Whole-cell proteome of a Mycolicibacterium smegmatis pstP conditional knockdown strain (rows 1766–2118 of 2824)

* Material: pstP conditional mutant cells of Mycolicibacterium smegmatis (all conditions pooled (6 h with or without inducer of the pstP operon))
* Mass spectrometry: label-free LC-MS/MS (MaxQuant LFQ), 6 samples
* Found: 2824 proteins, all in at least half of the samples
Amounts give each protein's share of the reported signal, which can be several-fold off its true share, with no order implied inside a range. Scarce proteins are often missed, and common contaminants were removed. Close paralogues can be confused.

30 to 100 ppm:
ald (Alanine dehydrogenase); ephE (Epoxide hydrolase EphE); fadE26 (Acyl-CoA dehydrogenase FadE26); lpqZ (ABC transporter, quaternary amine uptake transporter (QAT) family protein, substrate-binding protein); mftB (Peptide chaperone MftB); mmpS4 (MmpS4); mpt51 (Antigen 85-C); MSMEG_0077 (ESX-1 secretion-associated protein); MSMEG_0087 (DeoR family transcriptional regulator); MSMEG_0114 (Extracellular solute-binding protein, family protein 3); MSMEG_1074 (Polysaccharide deacetylase); MSMEG_1238 (Type III restriction enzyme); MSMEG_2017 (DNA binding domain, excisionase family); MSMEG_2042 (Aminoglycoside phosphotransferase).
MSMEG_2163 (Aldehyde Dehydrogenase); MSMEG_2252 (Flavin-type hydroxylase); MSMEG_2468 (L-carnitine dehydratase/bile acid-inducible protein F); MSMEG_2553 (Transcriptional regulator, TetR family protein); MSMEG_2612 (Serine aminopeptidase S33 domain-containing protein); MSMEG_2850 (Mycobacterial family protein 11 protein); MSMEG_3142 (HTH-type transcriptional repressor AcnR); MSMEG_3637 (CBS domain protein); MSMEG_3851 (LppI protein); MSMEG_5316 (ABC transporter, ATP-binding protein); MSMEG_5660 (ABC transporter); MSMEG_5687 (23s ribosomal RNA methyltransferase); MSMEG_5771 (Uncharacterized protein); MSMEG_5870 (Sensor histidine kinase PhoR).
MSMEG_5893 (Conserved MCE-associated protein); MSMEG_6128 (Response regulator receiver); MSMEG_6234 (CBS domain pair protein); MSMEG_6322 (Diacylglycerol O-acyltransferase); MSMEG_6464 (Thioesterase domain-containing protein); MSMEG_6892 (Replicative DNA helicase); nuoG (NADH-quinone oxidoreductase); panB (3-methyl-2-oxobutanoate hydroxymethyltransferase); pyrF (Orotidine 5'-phosphate decarboxylase); recF (DNA replication and repair protein RecF); recR (Recombination protein RecR).

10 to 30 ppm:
acyP (Acylphosphatase); amiC (Amidase); amiD (Amidase); aofH (Amine oxidase [flavin-containing] B); araA (L-arabinose isomerase); aroK (Shikimate kinase); bioA (Adenosylmethionine-8-amino-7-oxononanoate aminotransferase); bisC (Biotin sulfoxide reductase); bphC (Biphenyl-2,3-diol 1,2-dioxygenase); cobF (Precorrin-6A synthase (Deacetylating)); cobG (Precorrin-3B synthase); cobK (Precorrin-6x reductase); cobL (Precorrin-6Y C5,15-methyltransferase (Decarboxylating)); cobM (Precorrin-4 C11-methyltransferase); cobU (Cobinamide kinase / cobinamide phosphate guanyltransferase); cut2 (Cutinase); derK (D-erythrulose kinase); dus (tRNA-dihydrouridine synthase); eat (Ethanolamine permease).
ectC (L-ectoine synthase); egtD (Histidine N-alpha-methyltransferase); eutB (Ethanolamine ammonia-lyase heavy chain); fadE13 (Acyl-CoA dehydrogenase FadE13); fadE27 (Acyl-CoA dehydrogenase); folB (7,8-dihydroneopterin aldolase); fprB (Probable ferredoxin/ferredoxin--NADP reductase); furB (Ferric uptake regulation protein); glfT1 (Galactofuranosyltransferase GlfT1); glnD (Bifunctional uridylyltransferase/uridylyl-removing enzyme); hemG (Protoporphyrinogen oxidase); hisI (Phosphoribosyl-AMP cyclohydrolase); hutI (Imidazolonepropionase); hypE (Hydrogenase expression/formation protein HypE); kstR (HTH-type transcriptional repressor KstR); lhr (Lhr helicase/ probable uracil glycosylase); ligC (DNA ligase C1); ligD (DNA polymerase LigD, polymerase domain); lipG (Hydrolase, alpha/beta fold family protein).
lpqB (Lipoprotein LpqB); lspA (Lipoprotein signal peptidase); lysX (Lysylphosphatidylglycerol biosynthesis bifunctional protein LysX); mce4F (MCE-family protein MCE4f); mgtE (Magnesium transporter MgtE); mobA (Probable molybdenum cofactor guanylyltransferase); mscL (Large conductance mechanosensitive channel protein); MSMEG_0042 (TetR-family protein transcriptional regulator); MSMEG_0080 (ESX-1 secretion-associated protein EspH); MSMEG_0086 (1-phosphofructokinase); MSMEG_0161 (Formate dehydrogenase, alpha subunit); MSMEG_0214 (L-sorbosone dehydrogenase); MSMEG_0215 (Pirin-like protein); MSMEG_0240 (Uncharacterized protein); MSMEG_0242 (Putative exported protein); MSMEG_0249 (Conserved transmembrane protein); MSMEG_0260 (DNA-binding protein); MSMEG_0269 (3-oxoacyl-[acyl-carrier-protein] reductase); MSMEG_0282 (Putative ethyl tert-butyl ether degradation protein EthD).
MSMEG_0284 (NAD(P)H dehydrogenase (Quinone)); MSMEG_0301 (Oxidoreductase, FAD-binding); MSMEG_0304 (Acyl-CoA synthase); MSMEG_0334 (Acetyl-/propionyl-coenzyme A carboxylase alpha chain); MSMEG_0367 (O-demethylpuromycin-O-methyltransferase); MSMEG_0369 (DUF4194 domain-containing protein); MSMEG_0443 (Hydrolase, carbon-nitrogen family protein); MSMEG_0454 (GntR-family protein transcriptional regulator); MSMEG_0465 (Transcriptional regulator, TetR family); MSMEG_0530 (Short chain dehydrogenase); MSMEG_0548 (Chromosome replication initiation inhibitor protein); MSMEG_0592 (LacI-family transcriptional regulator); MSMEG_0638 (Conserved hypothetical proline and threonine rich protein); MSMEG_0645 (Putative beta-1,3-glucanase); MSMEG_0671 (Alcohol dehydrogenase GroES domain protein); MSMEG_0699 (Conserved hypothetical proline rich protein); MSMEG_0719 (Flavohemoprotein); MSMEG_0749 (Carbon monoxide dehydrogenase subunit G); MSMEG_0750 (Conserved transmembrane protein).
MSMEG_0795 (ABC transporter ATP-binding protein); MSMEG_0806 (Hydrolase); MSMEG_0823 (Septum formation-related domain-containing protein); MSMEG_0830 (Acetyltransferase, gnat family protein); MSMEG_0833 (Transcriptional regulator, Fis family); MSMEG_0839 (ATP-dependent protease La (LON) domain subfamily protein); MSMEG_0840 (Transmembrane protein); MSMEG_0847 (NADH-ubiquinone oxidoreductase chain 4L); MSMEG_0866 (DNA or RNA helicase of superfamily protein II); MSMEG_0941 (AP endonuclease, family protein 2); MSMEG_0971 (Thiol-disulfide isomerase/thioredoxin); MSMEG_1015 (Transcriptional regulator, TetR family protein); MSMEG_1027 (Luciferase-like protein); MSMEG_1050 (SAM-dependent methyltransferase); MSMEG_1188 (DUF7159 domain-containing protein); MSMEG_1196 (SNF2 domain protein); MSMEG_1215 (Serine/threonine-protein kinase PknE, putative); MSMEG_1253 (Uncharacterized protein); MSMEG_1254 (DEAD/DEAH box helicase).
MSMEG_1356 (DinB superfamily protein); MSMEG_1363 (Glucokinase); MSMEG_1375 (Fructose-bisphosphate aldolase); MSMEG_1376 (Putative xylulose kinase); MSMEG_1391 (Transcriptional regulator, LysR family protein); MSMEG_1403 (Cutinase superfamily protein); MSMEG_1410 (Carveol dehydrogenase); MSMEG_1430 (Transcriptional regulator, TetR family protein); MSMEG_1434 (SnoaL-like domain-containing protein); MSMEG_1480 (Putative S-adenosyl-L-methionine-dependent methyltransferase MSMEG_1480/MSMEI_1444); MSMEG_1494 (Transcriptional regulatory protein DegU); MSMEG_1531 (Zinc finger CGNR domain-containing protein); MSMEG_1577 (tRNA threonylcarbamoyladenosine biosynthesis protein TsaE); MSMEG_1578 (Peptidase M22, glycoprotease); MSMEG_1629 (Uncharacterized protein); MSMEG_1640 (ATP/GTP binding protein); MSMEG_1663 (Transcriptional regulator, AsnC family protein); MSMEG_1683 (Cytosine/purine/uracil/thiamine/allantoin permease family protein); MSMEG_1802 (ChaB protein).
MSMEG_1811 (Nucleoside triphosphate pyrophosphatase); MSMEG_1832 (Exonuclease); MSMEG_1835 (TobH protein); MSMEG_1837 (Secreted protein); MSMEG_1869 (Uncharacterized protein); MSMEG_1929 (Conserved alanine and valine rich protein); MSMEG_1943 (ATP-dependent DNA helicase); MSMEG_1984 (Alpha/beta hydrolase fold protein); MSMEG_2009 (Regulatory protein GntR, HTH:GntR); MSMEG_2046 (GlcNAc-PI de-N-acetylase family protein); MSMEG_2065 (YceI like family); MSMEG_2074 (Alpha/beta hydrolase fold protein); MSMEG_2110 (DUF2993 domain-containing protein); MSMEG_2176 (Peptidyl-tRNA hydrolase); MSMEG_2196 (Sensory box/response regulator); MSMEG_2205 (Putative acyl-CoA dehydrogenase); MSMEG_2208 (Acyl-CoA dehydrogenase); MSMEG_2353 (NmrA-like protein); MSMEG_2397 (Transcriptional regulator, AsnC family).
MSMEG_2402 (Dak phosphatase); MSMEG_2413 (Putative methyltransferase); MSMEG_2467 (Branched-chain alpha-keto acid dehydrogenase E1 component); MSMEG_2476 (MarR family protein transcriptional regulatory protein); MSMEG_2488 ([NADP+] succinate-semialdehyde dehydrogenase); MSMEG_2500 (Uncharacterized protein); MSMEG_2536 (3-oxoacyl-[acyl-carrier-protein] reductase); MSMEG_2539 (Putative benzoquinone methyltransferase); MSMEG_2605 (Transcriptional regulator, GntR family); MSMEG_2620 (Pterin-4-alpha-carbinolamine dehydratase); MSMEG_2679 (Winged helix-turn-helix domain-containing protein); MSMEG_2687 (Carveol dehydrogenase); MSMEG_2774 (Diguanylate cyclase (Ggdef) domain protein); MSMEG_2777 (Alpha/beta hydrolase fold); MSMEG_2778 (Putative ribonuclease D); MSMEG_2779 (DUF3000 domain-containing protein); MSMEG_2792 (ATP-dependent protease ATP-binding subunit ClpC2); MSMEG_2914 (L-idonate 5-dehydrogenase); MSMEG_2936 (Hydrolase, nudix family protein).
MSMEG_2989 (LacI family protein transcriptional regulator); MSMEG_3013 (Putative transcriptional regulator family protein); MSMEG_3020 (DUF3097 domain-containing protein); MSMEG_3026 (Putative pre-16S rRNA nuclease); MSMEG_3039 (Monooxygenase); MSMEG_3041 (Putative transferase); MSMEG_3127 (Conserved protein, DUF59); MSMEG_3144 (Putative membrane protein); MSMEG_3154 (Conserved membrane protein); MSMEG_3198 (Hydrolase, NUDIX family protein); MSMEG_3204 (Nitroreductase); MSMEG_3263 (Xylulose kinase); MSMEG_3264 (Transcriptional regulator); MSMEG_3269 (ABC transporter related protein); MSMEG_3285 (3-isopropylmalate dehydrogenase); MSMEG_3287 (Alpha/beta hydrolase fold protein); MSMEG_3363 (Regulatory protein, TetR); MSMEG_3379 (2-deoxy-D-gluconate 3-dehydrogenase); MSMEG_3394 (Cupin domain protein).
MSMEG_3396 (Transcriptional regulator, IclR family protein); MSMEG_3468 (AMP-binding enzyme); MSMEG_3471 (GTP cyclohydrolase); MSMEG_3478 (Aminopyrimidine aminohydrolase); MSMEG_3488 (Transcriptional regulator, AraC family protein); MSMEG_3495 (MmpS5 protein); MSMEG_3506 (Putative amino acid decarboxylase, Pyridoxal-dependent protein); MSMEG_3543 (Soluble secreted antigen MPT53); MSMEG_3560 (Glyoxalase/bleomycin resistance protein/dioxygenase); MSMEG_3566 (FadD16 protein); MSMEG_3569 (EthD domain-containing protein); MSMEG_3604 (Short-chain dehydrogenase/reductase SDR); MSMEG_3613 (Zinc finger CGNR domain-containing protein); MSMEG_3630 (Transcriptional repressor, CopY family protein); MSMEG_3633 (Ferric cations import ATP-binding protein FbpC); MSMEG_3644 (Transcriptional regulator, MerR family protein); MSMEG_3646 (Transcriptional regulator, MerR family); MSMEG_3683 (Uncharacterized protein); MSMEG_3685 (Transmembrane protein).
MSMEG_3708 (Catalase-related peroxidase); MSMEG_3766 (Uncharacterized protein); MSMEG_3847 (Amine oxidase); MSMEG_3856 (Transcriptional regulator, CadC); MSMEG_3879 (Short chain dehydrogenase); MSMEG_3908 (Thioesterase); MSMEG_3918 (Uncharacterized protein); MSMEG_3973 (N-methylhydantoinase); MSMEG_4042 (Transcriptional regulator, GntR family); MSMEG_4043 (Amidohydrolase 2); MSMEG_4064 (Zinc-binding alcohol dehydrogenase); MSMEG_4116 (3-hydroxyacyl-CoA dehydrogenase); MSMEG_4117 (2-deoxy-D-gluconate 3-dehydrogenase); MSMEG_4186 (PAC2 family protein); MSMEG_4191 (Phosphatidylinositol kinase); MSMEG_4245 (3-5 exoribonuclease); MSMEG_4273 (Integral membrane protein); MSMEG_4295 (Hydrolase, alpha/beta fold family protein); MSMEG_4297 (Diacylglycerol O-acyltransferase).
MSMEG_4324 (Transcriptional regulator, CdaR); MSMEG_4351 (Putative oxidoreductase YjgI); MSMEG_4399 (Mucin); MSMEG_4450 (Alpha/beta hydrolase); MSMEG_4470 (ABC transporter); MSMEG_4492 (Amidase); MSMEG_4558 (PemK-like protein); MSMEG_4561 (ABC Fe3+-siderophores transporter, periplasmic binding protein); MSMEG_4565 (Aldo/keto reductase); MSMEG_4567 (Transglutaminase-like protein); MSMEG_4589 (Rhodanese domain protein/cystathionine beta-lyase); MSMEG_4595 (Probable serine/threonine-protein kinase PknH, putative); MSMEG_4650 (Myo-inositol 2-dehydrogenase); MSMEG_4652 (D-oliose 4-ketoreductase); MSMEG_4659 (GntR-family protein transcriptional regulator); MSMEG_4661 (Sugar kinase, ribokinase family protein); MSMEG_4696 (Alpha-amylase family protein); MSMEG_4710 (Dihydrolipoamide acetyltransferase component of pyruvate dehydrogenase complex); MSMEG_4717 (Acetyl-/propionyl-CoA carboxylase (Beta subunit) AccD1).
MSMEG_4762 (ABC transporter binding protein); MSMEG_4896 (Non-ribosomal peptide synthetase); MSMEG_4909 (Putative transcriptional regulatory protein); MSMEG_4990 (DNA-binding response regulator); MSMEG_5013 (DUF2510 domain-containing protein); MSMEG_5014 (Copper-translocating P-type ATPase); MSMEG_5016 (Conserved domain protein); MSMEG_5018 (Adenylate and Guanylate cyclase catalytic domain protein); MSMEG_5020 (Acetoin reductase); MSMEG_5145 (Extracellular solute-binding protein, family protein 1); MSMEG_5213 (Guanylate cyclase); MSMEG_5233 (NAD-dependent epimerase/dehydratase); MSMEG_5234 (Short-chain dehydrogenase/reductase SDR); MSMEG_5259 (Spermatogenesis-associated protein 20-like TRX domain-containing protein); MSMEG_5281 (LpqV protein); MSMEG_5310 (SAM-dependent methyltransferase); MSMEG_5400 (Dehydrogenase); MSMEG_5420 (Tat-translocated enzyme); MSMEG_5452 (DUF5642 domain-containing protein).
MSMEG_5577 (Fructokinase); MSMEG_5593 (Pyruvate dehydrogenase); MSMEG_5659 (ABC transporter, ATP-binding protein); MSMEG_5671 (YbaK/prolyl-tRNA synthetase associated region); MSMEG_5708 (DUF2510 domain-containing protein); MSMEG_5768 (HTH tetR-type domain-containing protein); MSMEG_5826 (Pyruvate decarboxylase); MSMEG_5896 (Virulence factor Mce family protein); MSMEG_5913 (2-nitropropane dioxygenase NPD); MSMEG_5922 (Lipid-transfer protein); MSMEG_6011 (Short chain dehydrogenase); MSMEG_6026 (3-hydroxybutyrate dehydrogenase); MSMEG_6041 (Putative acyl-CoA dehydrogenase); MSMEG_6047 (Cation ABC transporter, periplasmic cation-binding protein, putative); MSMEG_6081 (Uncharacterized protein); MSMEG_6098 (Chalcone/stilbene synthase family protein); MSMEG_6150 (4-carboxymuconolactone decarboxylase); MSMEG_6180 (Secreted protein); MSMEG_6183 (Membrane-associated serine protease).
MSMEG_6185 (NTP pyrophosphohydrolase); MSMEG_6208 (Acyl-CoA thioesterase); MSMEG_6220 (Lipoprotein); MSMEG_6238 (Putative two-component system sensor kinase); MSMEG_6290 (DNA-binding protein); MSMEG_6319 (Penicillin-binding protein); MSMEG_6338 (Phosphoglycerate mutase); MSMEG_6340 (Short-chain dehydrogenase/reductase SDR); MSMEG_6354 (Serine esterase, cutinase family protein); MSMEG_6401 (Decaprenyl-phosphate phosphoribosyltransferase); MSMEG_6445 (PHP domain protein); MSMEG_6541 (Anti-sigma factor antagonist); MSMEG_6542 (B12 binding domain protein); MSMEG_6577 (Methylmalonyl-CoA carboxyltransferase 12S subunit); MSMEG_6643 (DNA-binding protein); MSMEG_6649 (Methylenetetrahydrofolate reductase); MSMEG_6662 (Short chain dehydrogenase); MSMEG_6663 (C5-O-methyltransferase); MSMEG_6738 (GntR-family transcriptional regulator).
MSMEG_6741 (Antar domain protein); MSMEG_6750 (EvbL); MSMEG_6753 (Oxidoreductase, short chain dehydrogenase/reductase family protein); MSMEG_6780 (Phenazine biosynthesis protein PhzF); MSMEG_6793 (Uncharacterized protein); MSMEG_6807 (Transcriptional regulator, TetR family); MSMEG_6886 (Transcriptional regulator); MSMEG_6903 (Transcriptional regulator, PadR family protein); MSMEG_6909 (Amino acid ABC transporter, permease protein, 3-TM region, His/Glu/Gln/Arg/opine family protein); MSMEG_6927 (MutT/nudix family protein); mtnN (5-methylthioadenosine/S-adenosylhomocysteine nucleosidase); murB (UDP-N-acetylenolpyruvoylglucosamine reductase); nnrD (ADP-dependent (S)-NAD(P)H-hydrate dehydratase); phoH2 (Protein PhoH2); prrB (Sensor-type histidine kinase PrrB); pssA (CDP-diacylglycerol--serine O-phosphatidyltransferase); ptbB (Phosphotyrosine protein phosphatase PtpB); recG (ATP-dependent DNA helicase RecG); rimI (Ribosomal-protein-alanine acetyltransferase).
rlmN (Probable dual-specificity RNA methyltransferase RlmN); ruvA (Holliday junction branch migration complex subunit RuvA); saeB (Putative ESX-1 scaffolding and assembly protein SaeB); sirR (Iron (Metal) dependent repressor, DtxR family); smpB (SsrA-binding protein); sugB (ABC transporter, permease protein SugB); tatB (Sec-independent protein translocase protein TatB); thyX (Flavin-dependent thymidylate synthase); truA (tRNA pseudouridine synthase A); xseA (Exodeoxyribonuclease 7 large subunit).